**Mycolicibacterium smegmatis Polyribonucleotide nucleotidyltransferase (pnp)**

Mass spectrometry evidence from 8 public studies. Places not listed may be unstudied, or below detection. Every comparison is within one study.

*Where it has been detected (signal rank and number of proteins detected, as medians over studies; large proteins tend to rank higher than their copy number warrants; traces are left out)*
- cultured cells; #86 of 2800 (7 studies, 20 to 750)

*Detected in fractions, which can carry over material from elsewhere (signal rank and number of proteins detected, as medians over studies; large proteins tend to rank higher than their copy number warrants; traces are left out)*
- cultured cells, soluble fraction; #6 of 1600 (1 study)
- cultured cells, ribosomes; #160 of 3100 (1 study)